# B4E1B2, Serotransferrin in Homo sapiens

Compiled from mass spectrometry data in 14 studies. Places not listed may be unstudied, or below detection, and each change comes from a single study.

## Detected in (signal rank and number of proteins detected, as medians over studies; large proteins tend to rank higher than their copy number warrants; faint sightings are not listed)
* nasal mucosa [no. 11 of 860 (1 study)]
* meninges [no. 25 of 2400 (1 study)]
* meningioma [no. 42 of 2100 (1 study)]
* breast milk [no. 86 of 460 (1 study)]
* lens [no. 230 of 980 (1 study)]
* podocytes [no. 480 of 2900 (1 study)]
* mitral valve [no. 350 of 780 (1 study)]
* craniopharyngioma [no. 990 of 5300 (1 study)]

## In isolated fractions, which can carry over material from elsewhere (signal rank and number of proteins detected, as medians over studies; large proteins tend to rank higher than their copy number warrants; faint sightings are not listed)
* tumoroids, culture medium [no. 95 of 760 (1 study)]

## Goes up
* formalin-fixed paraffin-embedded pancreas tissue from people; pancreatic ductal adenocarcinoma vs normal: 2.8× (n=9)

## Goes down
* Top14 abundant-protein-depleted blood plasma from adult humans; COVID-19 pneumonia vs healthy donors: 1.6× (n=10)
* extracellular vesicles isolated from human blood plasma; severe vs mild COVID-19: 5.1× (n=8)
* surgically resected breast tissue from patients with triple-negative breast cancer; triple-negative breast tumor vs matched adjacent non-tumor tissue: 2.9× (n=9)
* formalin-fixed paraffin-embedded tissue from colorectal cancer patients; primary colorectal cancer tumour vs normal colon tissue: 2× (n=16)
* colorectal adenocarcinoma tissue of colorectal cancer patients vs colonic mucosa of colorectal cancer patients; colorectal adenocarcinoma vs matched benign colonic mucosa: 3× (n=15)